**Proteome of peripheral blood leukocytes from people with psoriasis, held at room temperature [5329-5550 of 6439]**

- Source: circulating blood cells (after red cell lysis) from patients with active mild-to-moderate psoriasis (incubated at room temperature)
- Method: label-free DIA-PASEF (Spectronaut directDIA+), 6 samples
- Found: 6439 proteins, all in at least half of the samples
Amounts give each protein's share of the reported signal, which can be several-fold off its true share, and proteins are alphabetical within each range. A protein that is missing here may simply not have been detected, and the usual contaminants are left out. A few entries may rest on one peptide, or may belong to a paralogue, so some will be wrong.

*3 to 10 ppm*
- A0A0J9YYD9 – Tudor domain-containing protein
- ABHD11 – sn-1-specific diacylglycerol lipase ABHD11 [Q8NFV4]
- ACBD5 – Acyl-CoA-binding domain-containing protein 5 [A0A7I2V2Y9]
- ADAMDEC1 – ADAM DEC1 [O15204]
- AFTPH – Aftiphilin [Q6ULP2]
- ALG13 – UDP-N-acetylglucosamine transferase subunit ALG13 [Q9NP73]
- ANGPT1 – Angiopoietin-1 [Q15389]
- ANKLE2 – Ankyrin repeat and LEM domain-containing protein 2 [Q86XL3]
- APOL3 – Apolipoprotein L3 [O95236]
- ATAD2 – ATPase family AAA domain-containing protein 2 [Q6PL18]
- ATG2B – Autophagy-related protein 2 homolog B [Q96BY7]
- ATP11C – Phospholipid-transporting ATPase IG [Q8NB49]
- ATP1B1 – Sodium/potassium-transporting ATPase subunit beta-1 [P05026]
- ATXN10 – Ataxin-10 [Q9UBB4]
- B3GALT6 – Beta-1,3-galactosyltransferase 6 [Q96L58]
- B3GNT2 – N-acetyllactosaminide beta-1,3-N-acetylglucosaminyltransferase 2 [Q9NY97]
- BLTP2 – Bridge-like lipid transfer protein family member 2 [Q14667]
- BLTP3B – Bridge-like lipid transfer protein family member 3B [A0JNW5]
- BPHL – Serine hydrolase BPHL [Q86WA6]
- BPTF – Nucleosome-remodeling factor subunit BPTF [Q12830]
- C9orf78 – Splicing factor C9orf78 [Q9NZ63]
- CAAP1 – Caspase activity and apoptosis inhibitor 1 [Q9H8G2]
- CCDC186 – Coiled-coil domain-containing protein 186 [Q7Z3E2]
- CCDC71L – Coiled-coil domain-containing protein 71L [Q8N9Z2]
- CD99 – CD99 antigen [P14209]
- CDK2 – Cyclin-dependent kinase 2 [P24941]
- CDYL – Chromodomain Y-like protein [Q9Y232]
- CEP350 – Centrosome-associated protein 350 [Q5VT06]
- CFHR1 – Complement factor H-related protein 1 [Q03591]
- CHCHD7 – Coiled-coil-helix-coiled-coil-helix domain-containing protein 7 [Q9BUK0]
- CMTM5 – CKLF like MARVEL transmembrane domain containing 5 [C9JAI6]
- CNOT4 – CCR4-NOT transcription complex subunit 4 [O95628]
- COL9A3 – Collagen alpha-3(IX) chain [Q14050]
- COMMD3-BMI1 – Polycomb complex protein BMI-1 [R4GMX3]
- CREB5 – Cyclic AMP-responsive element-binding protein 5 [Q02930]
- CRYGD – Gamma-crystallin D [P07320]
- CSF2RB – Cytokine receptor common subunit beta [P32927]
- CTNND1 – Catenin delta-1 [O60716]
- CTU2 – Cytoplasmic tRNA 2-thiolation protein 2 [Q2VPK5]
- DCAF6 – DDB1- and CUL4-associated factor 6 [Q58WW2]
- DDX47 – Probable ATP-dependent RNA helicase DDX47 [Q9H0S4]
- DENND2D – DENN domain-containing protein 2D [Q9H6A0]
- DGAT1 – Diacylglycerol O-acyltransferase 1 [O75907]
- DGKG – Diacylglycerol kinase gamma [P49619]
- DMXL1 – DmX-like protein 1 [Q9Y485]
- DNAJB14 – DnaJ homolog subfamily B member 14 [Q8TBM8]
- DVL3 – Segment polarity protein dishevelled homolog DVL-3 [Q92997]
- E7ENX8 – ABC-type antigen peptide transporter
- ECSIT – ECSIT signaling integrator [K7EPL5]
- EHMT2 – Histone-lysine N-methyltransferase EHMT2 [Q96KQ7]
- ELAPOR1 – Endosome/lysosome-associated apoptosis and autophagy regulator 1 [Q6UXG2]
- ELOA – Elongin-A [Q14241]
- EPPK1 – Epiplakin [P58107]
- ERI1 – 3'-5' exoribonuclease 1 [Q8IV48]
- EXOSC1 – Exosome complex component CSL4 [Q9Y3B2]
- F2RL3 – Proteinase-activated receptor 4 [Q96RI0]
- FAM8A1 – Protein FAM8A1 [Q9UBU6]
- FBXL8 – F-box/LRR-repeat protein 8 [Q96CD0]
- FBXW2 – F-box/WD repeat-containing protein 2 [Q9UKT8]
- FNBP1L – Formin-binding protein 1-like [Q5T0N5]
- FRMD8 – FERM domain-containing protein 8 [Q9BZ67]
- FXR2 – RNA-binding protein FXR2 [P51116]
- GAS2L1 – GAS2-like protein 1 [Q99501]
- GGACT – Gamma-glutamylaminecyclotransferase [Q9BVM4]
- GLT1D1 – Glycosyltransferase 1 domain-containing protein 1 [Q96MS3]
- GOLGA5 – Golgin subfamily A member 5 [Q8TBA6]
- GOLIM4 – Golgi integral membrane protein 4 [O00461]
- GPX3 – Glutathione peroxidase 3 [P22352]
- GTDC1 – tRNA-queuosine alpha-mannosyltransferase [Q4AE62]
- GTF2H4 – General transcription factor IIH subunit 4 [Q92759]
- GTF2H5 – General transcription factor IIH subunit 5 [Q6ZYL4]
- GYPA – Glycophorin-A [P02724]
- HAUS5 – HAUS augmin-like complex subunit 5 [O94927]
- HBZ – Hemoglobin subunit zeta [P02008]
- HECTD1 – E3 ubiquitin-protein ligase HECTD1 [Q9ULT8]
- HEXIM1 – Protein HEXIM1 [O94992]
- HMG20A – High mobility group protein 20A [Q9NP66]
- IDO1 – Indoleamine 2,3-dioxygenase 1 [P14902]
- IFRD1 – Interferon-related developmental regulator 1 [O00458]
- IGLV3-9 – Immunoglobulin lambda variable 3-9 [A0A075B6K5]
- INTS7 – Integrator complex subunit 7 [Q9NVH2]
- IPO11 – Importin-11 [Q9UI26]
- IPO13 – Importin-13 [O94829]
- IRF2BPL – Probable E3 ubiquitin-protein ligase IRF2BPL [Q9H1B7]
- ITPK1 – Inositol-tetrakisphosphate 1-kinase [Q13572]
- JUP – Junction plakoglobin [P14923]
- KANSL2 – KAT8 regulatory NSL complex subunit 2 [Q9H9L4]
- KCMF1 – E3 ubiquitin-protein ligase KCMF1 [Q9P0J7]
- KDM1B – Lysine-specific histone demethylase 2 [Q8NB78]
- KEAP1 – Kelch-like ECH-associated protein 1 [Q14145]
- KIFC2 – Kinesin-like protein KIFC2 [Q96AC6]
- KRTCAP2 – Dolichyl-diphosphooligosaccharide--protein glycosyltransferase subunit KCP2 [Q8N6L1]
- LGALS12 – Galectin-12 [Q96DT0]
- LILRA1 – Leukocyte immunoglobulin-like receptor subfamily A member 1 [O75019]
- LIN54 – Protein lin-54 homolog [Q6MZP7]
- LSM1 – U6 snRNA-associated Sm-like protein LSm1 [O15116]
- LSM14B – Protein LSM14 homolog B [Q9BX40]
- MACO1 – Macoilin [Q8N5G2]
- MAPK8 – Mitogen-activated protein kinase 8 [P45983]
- MARF1 – Meiosis regulator and mRNA stability factor 1 [Q9Y4F3]
- MCRIP1 – Mapk-regulated corepressor-interacting protein 1 [C9JLW8]
- MCTP1 – Multiple C2 and transmembrane domain-containing protein 1 [Q6DN14]
- MDN1 – Midasin [Q9NU22]
- ME1 – NADP-dependent malic enzyme [P48163]
- MED10 – Mediator of RNA polymerase II transcription subunit 10 [Q9BTT4]
- MED12 – Mediator of RNA polymerase II transcription subunit 12 [Q93074]
- METTL13 – eEF1A lysine and N-terminal methyltransferase [Q8N6R0]
- MILR1 – Allergin-1 [Q7Z6M3]
- MKRN1 – E3 ubiquitin-protein ligase makorin-1 [Q9UHC7]
- MLLT6 – Protein AF-17 [P55198]
- MRPL27 – Large ribosomal subunit protein bL27m [Q9P0M9]
- MRPL3 – Large ribosomal subunit protein uL3m [P09001]
- MRPL49 – Large ribosomal subunit protein mL49 [Q13405]
- MRPS10 – Small ribosomal subunit protein uS10m [P82664]
- MRPS15 – Small ribosomal subunit protein uS15m [P82914]
- MRPS25 – Small ribosomal subunit protein mS25 [P82663]
- MT-CYB – Cytochrome b [P00156]
- NAA16 – N-alpha-acetyltransferase 16, NatA auxiliary subunit [Q6N069]
- NAPB – Beta-soluble NSF attachment protein [Q9H115]
- NCAPG – Condensin complex subunit 3 [Q9BPX3]
- NDRG3 – Protein NDRG3 [Q9UGV2]
- NDUFAF8 – NADH dehydrogenase [ubiquinone] 1 alpha subcomplex assembly factor 8 [A1L188]
- NFKBIE – NF-kappa-B inhibitor epsilon [O00221]
- NMT2 – Glycylpeptide N-tetradecanoyltransferase 2 [O60551]
- NOP16 – Nucleolar protein 16 [Q9Y3C1]
- NPM3 – Nucleoplasmin-3 [O75607]
- NSMCE4A – Non-structural maintenance of chromosomes element 4 homolog A [Q9NXX6]
- ODF2 – Outer dense fiber protein 2 [Q5BJF6]
- OGFOD1 – Prolyl 3-hydroxylase OGFOD1 [Q8N543]
- OXSM – 3-oxoacyl-[acyl-carrier-protein] synthase, mitochondrial [Q9NWU1]
- PARG – Poly(ADP-ribose) glycohydrolase [Q86W56]
- PARS2 – Probable proline--tRNA ligase, mitochondrial [Q7L3T8]
- PCM1 – Pericentriolar material 1 protein [Q15154]
- PELI1 – E3 ubiquitin-protein ligase pellino homolog 1 [Q96FA3]
- PGLYRP2 – N-acetylmuramoyl-L-alanine amidase [Q96PD5]
- PHAX – Phosphorylated adapter RNA export protein [Q9H814]
- PIEZO1 – Piezo-type mechanosensitive ion channel component 1 [Q92508]
- PIP5K1C – Phosphatidylinositol 4-phosphate 5-kinase type-1 gamma [O60331]
- PMF1 – Polyamine-modulated factor 1 [Q6P1K2]
- PMS2P11 – Putative postmeiotic segregation increased 2-like protein 11 [Q13670]
- POLD2 – DNA polymerase delta subunit 2 [A0A087WWF6]
- PPHLN1 – Periphilin-1 [Q8NEY8]
- PPIL2 – RING-type E3 ubiquitin-protein ligase PPIL2 [Q13356]
- PPP1R14B – Protein phosphatase 1 regulatory subunit 14B [Q96C90]
- PRPF39 – Pre-mRNA-processing factor 39 [Q86UA1]
- PRR14 – Proline-rich protein 14 [Q9BWN1]
- PSMG3 – Proteasome assembly chaperone 3 [Q9BT73]
- PVALB – Parvalbumin alpha [P20472]
- RAB30 – Ras-related protein Rab-30 [Q15771]
- RABAC1 – Prenylated Rab acceptor protein 1 [Q9UI14]
- RARRES2 – Retinoic acid receptor responder protein 2 [Q99969]
- RASSF3 – Ras association domain-containing protein 3 [Q86WH2]
- RB1CC1 – RB1-inducible coiled-coil protein 1 [Q8TDY2]
- RCL1 – RNA 3'-terminal phosphate cyclase-like protein [Q9Y2P8]
- RING1 – E3 ubiquitin-protein ligase RING1 [Q06587]
- RINL – Ras and Rab interactor-like protein [Q6ZS11]
- RIOX1 – Ribosomal oxygenase 1 [Q9H6W3]
- RNF170 – E3 ubiquitin-protein ligase RNF170 [Q96K19]
- RNF2 – E3 ubiquitin-protein ligase RING2 [Q99496]
- RPL7L1 – Ribosomal protein uL30-like [Q6DKI1]
- RPRD2 – Regulation of nuclear pre-mRNA domain-containing protein 2 [Q5VT52]
- RRAGD – Ras-related GTP-binding protein D [Q9NQL2]
- RRS1 – Ribosome biogenesis regulatory protein homolog [Q15050]
- RSRC1 – Serine/Arginine-related protein 53 [Q96IZ7]
- S100A6 – Protein S100-A6 [P06703]
- SCAF8 – SR-related and CTD-associated factor 8 [Q9UPN6]
- SCAMP3 – Secretory carrier-associated membrane protein 3 [O14828]
- SDR39U1 – Epimerase family protein SDR39U1 [Q9NRG7]
- SERGEF – Secretion-regulating guanine nucleotide exchange factor [Q9UGK8]
- SGK3 – Serine/threonine-protein kinase Sgk3 [Q96BR1]
- SIDT1 – SID1 transmembrane family member 1 [Q9NXL6]
- SIGLEC8 – Sialic acid-binding Ig-like lectin 8 [Q9NYZ4]
- SIRPG – Signal-regulatory protein gamma [Q9P1W8]
- SLC15A3 – Solute carrier family 15 member 3 [Q8IY34]
- SLC31A1 – High affinity copper uptake protein 1 [O15431]
- SLC9A9 – Sodium/hydrogen exchanger 9 [Q8IVB4]
- SLFN14 – Protein SLFN14 [P0C7P3]
- SPG11 – Spatacsin [Q96JI7]
- SRSF5 – Serine/arginine-rich splicing factor 5 [Q13243]
- STARD10 – START domain-containing protein 10 [Q9Y365]
- STAT4 – Signal transducer and activator of transcription 4 [Q14765]
- STN1 – CST complex subunit STN1 [Q9H668]
- TAX1BP1 – Tax1-binding protein 1 [Q86VP1]
- TBC1D7 – TBC1 domain family member 7 [Q9P0N9]
- TBL3 – Transducin beta-like protein 3 [Q12788]
- TCP11L2 – T-complex protein 11-like protein 2 [Q8N4U5]
- TFF3 – Trefoil factor 3 [Q07654]
- TFPI – Tissue factor pathway inhibitor [P10646]
- TGFBR2 – TGF-beta receptor type-2 [P37173]
- THOP1 [K7EIK4]
- TIMM17B – Mitochondrial import inner membrane translocase subunit Tim17-B [O60830]
- TMEM165 – Putative divalent cation/proton antiporter TMEM165 [Q9HC07]
- TMEM41B – Transmembrane protein 41B [Q5BJD5]
- TNFAIP3 – Tumor necrosis factor alpha-induced protein 3 [P21580]
- TNFRSF8 – Tumor necrosis factor receptor superfamily member 8 [P28908]
- TNRC6B – Trinucleotide repeat-containing gene 6B protein [Q9UPQ9]
- TOR2A – Torsin-2A [Q5JU69]
- TOR3A – Torsin-3A [Q9H497]
- TRPM2 – Transient receptor potential cation channel subfamily M member 2 [O94759]
- TRUB1 – Pseudouridylate synthase TRUB1 [Q8WWH5]
- TSC22D1 – TSC22 domain family protein 1 [Q15714]
- TUBA3C/TUBA3D – Tubulin alpha-3C chain [P0DPH7]
- TWF1 – Twinfilin-1 [Q12792]
- UBAP1 – Ubiquitin-associated protein 1 [Q9NZ09]
- UBASH3A – Ubiquitin-associated and SH3 domain-containing protein A [P57075]
- UEVLD – Ubiquitin-conjugating enzyme E2 variant 3 [Q8IX04]
- UTP18 – U3 small nucleolar RNA-associated protein 18 homolog [Q9Y5J1]
- UXT – Protein UXT [Q9UBK9]
- VHL – von Hippel-Lindau disease tumor suppressor [P40337]
- WARS2 – Tryptophan--tRNA ligase, mitochondrial [Q9UGM6]
- WASH6P – WAS protein family homolog 6 [Q9NQA3]
- WDR75 – WD repeat-containing protein 75 [Q8IWA0]
- WDSUB1 – WD repeat, SAM and U-box domain-containing protein 1 [Q8N9V3]
- XK – Endoplasmic reticulum membrane adapter protein XK [P51811]
- YJU2 – Splicing factor YJU2 [Q9BW85]
- YOD1 – Ubiquitin thioesterase OTU1 [Q5VVQ6]
- ZBTB14 – Zinc finger and BTB domain-containing protein 14 [O43829]
- ZFYVE26 – Zinc finger FYVE domain-containing protein 26 [Q68DK2]
- ZMYND8 – Zinc finger MYND-type containing 8 [A0A087WVZ6]
- ZNF217 – Zinc finger protein 217 [O75362]
- ZNF276 – Zinc finger protein 276 [Q8N554]
- ZNF638 – Zinc finger protein 638 [Q14966]